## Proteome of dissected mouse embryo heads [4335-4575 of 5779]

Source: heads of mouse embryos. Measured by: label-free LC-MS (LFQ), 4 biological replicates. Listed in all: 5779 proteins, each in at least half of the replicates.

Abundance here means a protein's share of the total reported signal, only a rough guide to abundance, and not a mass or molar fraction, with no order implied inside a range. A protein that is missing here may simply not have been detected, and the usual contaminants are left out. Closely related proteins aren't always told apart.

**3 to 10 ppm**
Aagab; Abcb10; Abcc4; Acad11; Acp2; Actr8; Adat1; Adnp2; Aen; Aida; Ajuba; Aldh6a1; Alg5; Amfr; Ankrd13a; Ankrd50; App; Arfip2; Arhgef12; Arl6ip5; Arnt; Ascc1; Atg5; Atpaf2; Bak1; Bgn.
Bloc1s2; Blvra; Brca1; Camsap2; Ccnt2; Cdk17; Chek2; Chka; Chmp6; Chrac1; Clcn5; Clk3; Cnnm3; Cnot7; Cog6; Comt; Coq5; Cpped1; Cracd; Ctnnal1; Dchs1; Degs1; Dennd10; Dennd4c; Dmd; Dsn1.
Eif2ak4; Eif4ebp1; Ell; Elmo1; Epcam; Ercc2; Ergic3; Eri3; Esyt1; Exog; Fam76b; Fcsk; Foxc2; Foxk2; Fpgs; Fras1; Fsd1l; Gabpb2; Gbe1; Gli3; Glipr2; Gm6710; Gopc; Grb7; Gtf2h2; Gtf2h4.
Hdhd5; Hebp1; Hectd4; Hmg20b; Hsf1; Hyal2; Iah1; Ift122; Ikbip; Irf3; Itgb5; Kansl3; Katnb1; Kctd5; Kdm5a; Kdm6a; Kif3a; Kif7; L2hgdh; Lman2l; Lpcat3; Lrch4; Maea; Magi1; Man2b1; Mcm10.
Mcts2; Mcu; Med28; Med8; Men1; Mfap2; Mideas; Mkrn2; Mlf2; Mrpl48; Mrps25; Msrb3; Myadm; Ncoa2; Ncoa6; Ndufaf4; Nectin1; Nek6; Nfrkb; Nfx1; Nol4l; Npc1; Nudt4; Numb; Nusap1; Os9.
Osbpl8; Ostf1; Otud7b; Pcgf6; Pggt1b; Phaf1; Pi4k2a; Plcd1; Plpp3; Plxna2; Ppcs; Ppox; Ppp1r11; Ppp1r9b; Ppp2r2d; Prdm2; Prepl; Prex1; Proser1; Prr12; Prxl2b; Ptgr3; Pura; Q91V76 (Ester hydrolase C11orf54 homolog); Rab23; Rab5b.
Rabl3; Rad51ap1; Ralgapb; Rangrf; Rbm33; Rbmx2; Recql; Rex1bd; Rfx1; Rimoc1; Riok3; Rlim; Rnf220; Scaf4; Scube1; Sdc1; Septin3; Setx; Sh3bgrl3; Shq1; Sil1; Sirt6; Ska2; Slbp; Slc1a5; Slc38a2.
Slc44a2; Slc4a7; Smad1; Smap2; Sntb2; Snx30; Sox2; Stat1; Stat3; Stim2; Stx18; Suv39h2; Svil; Syap1; Syvn1; Taf1; Taf6l; Tango6; Tbce; Tbp/Tbpl2; Tdp2; Tenm3; Timm17b; Timm21; Timm29; Tmem131.
Tmx4; Tnrc6c; Tppp3; Tprkb; Traf2; Trappc4; Trim23; Tsen54; Ube2q1; Ubp1; Unk; Uri1; Usf1; Usp22; Vps33a; Vps41; Vrk2; Vwa5a; Washc1; Wbp4; Wdfy3; Wdr35; Xxylt1; Zeb2; Zfp266; Zfp334.
Zfyve16; Zmym1; Znf423; Znf518b; Znf608; Znf668; Znf787.